## Dmel\CG5599 (Dihydrolipoamide acetyltransferase component of pyruvate dehydrogenase complex), Drosophila melanogaster

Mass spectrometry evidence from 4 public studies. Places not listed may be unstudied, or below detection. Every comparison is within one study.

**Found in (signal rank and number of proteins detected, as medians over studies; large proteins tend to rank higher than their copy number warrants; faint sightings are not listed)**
  head  no. 1900 of 4600 (2 studies, 1800 to 1900)

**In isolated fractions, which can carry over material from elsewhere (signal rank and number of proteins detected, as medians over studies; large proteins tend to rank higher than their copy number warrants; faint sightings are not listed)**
  Kc167 cells, nucleus  no. 710 of 3600 (1 study)

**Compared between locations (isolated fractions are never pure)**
  Drosophila melanogaster | jump muscle vs flight muscle | 2.5x lower (n=2)